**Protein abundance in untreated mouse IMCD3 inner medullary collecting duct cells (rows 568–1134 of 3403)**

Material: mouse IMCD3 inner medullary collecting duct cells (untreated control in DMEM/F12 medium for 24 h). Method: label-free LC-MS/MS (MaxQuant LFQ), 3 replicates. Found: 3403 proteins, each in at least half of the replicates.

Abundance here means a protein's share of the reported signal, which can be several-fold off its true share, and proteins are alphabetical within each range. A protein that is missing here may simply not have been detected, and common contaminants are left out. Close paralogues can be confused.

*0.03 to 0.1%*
• Acly
• Actr2
• Aldh4a1
• Aldh7a1
• Aldh9a1
• App
• Armc10
• Arpc2
• Cct2
• Celf1
• Cisd1
• Cpsf4
• Ctnnbl1
• Ctsd
• Cyb5b
• Ddx1
• Dhcr24
• Dnmt1
• Erbb2
• Faf2
• Flot2
• Ftsj3
• Fubp1
• Gaa
• Gtpbp4
• Hdlbp
• Hibadh
• Ide
• Imp4
• Lonp2
• Mccc1
• Mccc2
• Mrpl23
• Mrpl24
• Nucb2
• Nup107
• Nup58
• Pccb
• Pdia5
• Pds5b
• Plbd2
• Rpl23a
• Rpl36
• Rpl38
• Rpl5
• Rpl9
• Rps15
• Rps5
• Sccpdh
• Selenof
• Set
• Sf3a2
• Sf3b4
• Srsf5
• Tagln2
• Thrap3
• Tm9sf4
• Tor1aip1
• Tpp1
• Wdr1
• Xab2
• Xpnpep3
• Yes1

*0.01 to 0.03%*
• Aacs
• Aars1
• Abcb7
• Abcc1
• Abcd3
• Abcg2
• Acadsb
• Aco1
• Acot7
• Acp1
• Acp2
• Acsl3
• Acsl5
• Actl6b
• Adamts1
• Add1
• Adgrl2
• Adnp
• Afap1
• Afdn
• Agps
• Agrn
• Ahcy
• Aimp2
• Akap12
• Akap8
• Akr1b1
• Alcam
• Aldh1a2
• Anp32a
• Ap1b1
• Ap2b1
• Ap2m1
• Arcn1
• Arl1
• Arpc1b
• Arpc5
• Arvcf
• Atad3a
• Atic
• Atp6v1c1
• Auh
• Bckdha
• Bckdk
• Bcl2l1
• Bdh1
• Bnip1
• Bop1
• Bpnt2
• Bysl
• Bzw1
• Cald1
• Camk2b
• Camk2d
• Cand1
• Capg
• Caprin1
• Capza1
• Capza2
• Capzb
• Cavin1
• Cbr1
• Ccdc51
• Cct5
• Cdc37
• Cdc73
• Cdh1
• Cdipt
• Cdk11b
• Cdk5rap3
• Celsr2
• Cldn3
• Clpb
• Cnn3
• Cops3
• Coq9
• Cox4i1
• Cp
• Cpsf7
• Crat
• Creb1
• Crnkl1
• Crot
• Csnk1a1
• Csnk2a1
• Cstf1
• Ctbp1
• Ctbp2
• Ctdspl2
• Ctsb
• Ctsz
• Cybc1
• Cyp20a1
• Dars1
• Dars2
• Dbn1
• Dcakd
• Ddah1
• Ddah2
• Dhodh
• Dhrs4
• Dhrs7b
• Dhx30
• Dkc1
• Dlg1
• Dnm1
• Dnm1l
• Dnmt3a
• Dpp7
• Dpysl2
• Dr1
• Dsp
• Dstn
• Dut
• Dync1h1
• Dynll1
• Dynll2
• Ecsit
• Edc4
• Ehd1
• Eif3a
• Eif3b
• Eif3h
• Eif3i
• Eif6
• Elob
• Emc8
• Epcam
• Epdr1
• Eral1
• Erap1
• Ero1a
• Exosc10
• F11r
• Fabp5
• Fads1
• Fam136a
• Farp1
• Fasn
• Fbxl20
• Fdx1
• Fdxr
• Fen1
• Fkbp4
• Fkbp8
• Flot1
• Fmr1
• Fth1
• Ftl1
• G6pdx
• Galns
• Gars1
• Gcsh
• Gdi2
• Gdpd1
• Gfm2
• Gk
• Gmps
• Gnb1
• Gng7
• Gosr1
• Gprc5c
• Gsr
• Gstm2
• Gsto1
• Gstp1
• Hagh
• Hax1
• Hexa
• Hibch
• Hint1
• Hk2
• Hmga1
• Hmgb1
• Hmgb2
• Hmgcl
• Hpcal1
• Hras
• Hsdl1
• Hspa1a
• Hspa1l
• Hsph1
• Htra4
• Idi1
• Igf1r
• Ikbip
• Ilk
• Impdh2
• Irgm
• Isy1
• Isyna1
• Itga1
• Itpr1
• Itpr3
• Iws1
• Kars1
• Kif2a
• Kif5b
• Kif5c
• Kirrel1
• Lamtor1
• Lasp1
• Lct
• Lgals1
• Lgals3bp
• Lgmn
• Lima1
• Lin7c
• Lnpep
• Lpcat3
• Lrp1
• Lrp2
• Lrpap1
• Lrrc8a
• Lrrc8c
• Lss
• Lta4h
• Lyar
• Macf1
• Magt1
• Maip1
• Man1b1
• Map1lc3b
• Mapk1
• Marcks
• Marcksl1
• Mat2a
• Mcm6
• Mdc1
• Mecr
• Med20
• Med24
• Mesd
• Mfn1
• Mgat2
• Mprip
• Mpst
• Mrpl16
• Mrpl41
• Mrpl46
• Mrps26
• Mrps31
• Mrps7
• Mrrf
• Msh2
• Mt-nd1
• Mta1
• Mthfd1
• Mtr
• Myadm
• Myo1b
• Myo1c
• Myo5b
• Naga
• Nap1l1
• Napa
• Nasp
• Naxd
• Ncbp1
• Ncbp2
• Nceh1
• Ncln
• Ndrg1
• Ndufa10
• Ndufa5
• Ndufa9
• Ndufaf4
• Ndufaf7
• Ndufs4
• Nedd4
• Nenf
• Nfia
• Nfs1
• Nid2
• Nln
• Npr3
• Nptn
• Nradd
• Nrm
• Nsf
• Nt5dc2
• Nup153
• Nup35
• Nxf1
• Ogdhl
• Ola1
• Os9
• Ostc
• ES1 protein homolog, mitochondrial (P56571)
• Padi2
• Paf1
• Paics
• Pals1
• Pard6a
• Patj
• Pbxip1
• Pc
• Pcbd1
• Pdcd6ip
• Pdk2
• Pdlim5
• Pdlim7
• Pds5a
• Pef1
• Pgam1
• Pgd
• Phf10
• Phf5a
• Pi4k2a
• Pi4k2b
• Pkn1
• Pla2g15
• Plcb4
• Plod1
• Poglut1
• Polr2e
• Polr2g
• Pon2
• Ppig
• Ppm1g
• Ppp1cb
• Ppp2r1b
• Ppt1
• Ppt2
• Prpf38b
• Psma1
• Psma2
• Psma3
• Psma4
• Psma5
• Psma6
• Psma7
• Psmb1
• Psmb3
• Psmc1
• Psmc2
• Psmc3
• Psmc4
• Psmc5
• Psmd1
• Psmd2
• Psme1
• Ptbp3
• Ptcd1
• Ptgfrn
• Ptpn1
• Pura
• Qars1
• Qki
• Rab10
• Rab21
• Rab35
• Rab9a
• Rad23b
• Rae1
• Ralb
• Rap1b
• Rap2b
• Rars1
• Rbfox2
• Rbm10
• Rbm22
• Rbm3
• Rbm42
• Rbm4b
• Rbm5
• Rbmx
• Rbpms
• Rcn2
• Rdh10
• Rhot2
• Rlc-a
• Rnf185
• Rnf2
• Rpl10
• Rpl15
• Rpl18a
• Rpl21
• Rpl3
• Rpl30
• Rpl34
• Rpl35
• Rpl35a
• Rpl8
• Rps11
• Rps17
• Rps21
• Rps23
• Rps24
• Rps26
• Rps27
• Rrp15
• Rrs1
• Rtcb
• Sar1b
• Sars1
• Sart1
• Scamp1
• Scd1
• Scfd1
• Sdc4
• Sdcbp
• Sel1l
• Septin2
• Sgpl1
• Sh3gl1
• Skic8
• Slc12a4
• Slc12a7
• Slc16a1
• Slc25a10
• Slc25a20
• Slc25a22
• Slc25a25
• Slc30a7
• Slc7a6
• Smim20
• Smndc1
• Snd1
• Snrpc
• Snx3
• Sorl1
• Spryd4
• Sqle
• Src
• Stim1
• Sting1
• Stk3
• Stmn1
• Strbp
• Stub1
• Stx18
• Stx5
• Stx8
• Stxbp1
• Supv3l1
• Surf1
• Syf2
• Syt4
• Taf9
• Taldo1
• Tamm41
• Tars2
• Tfam
• Tfap2a
• Tfb1m
• Tfip11
• Tfrc
• Thoc1
• Thoc5
• Timm22
• Timm8b
• Timm9
• Tmed1
• Tmed5
• Tmed7
• Tmem109
• Tmem11
• Tmem126a
• Tmem165
• Tmem209
• Tmem214
• Tmem30a
• Tmlhe
• Tomm22
• Tor1aip2
• Tpp2
• Tpt1
• Tram1
• Trmt10c
• Tsfm
• Tubb2b
• Tubg1
• Txnl1
• Uba1
• Ube2d2
• Ube2i
• Ube2n
• Ubl3
• Ubqln1
• Ufd1
• Ufm1
• Ufsp2
• Uqcc2
• Uqcrh
• Uso1
• Utp3
• Utrn
• Vamp8
• Vapb
• Vars2
• Vat1
• Vkorc1l1
• Vti1b
• Wbp11
• Wdr18
• Wls
• Yipf3
• Yipf4
• Ythdc1
• Ywhah
• Ywhaq
• Yy2
• Zfr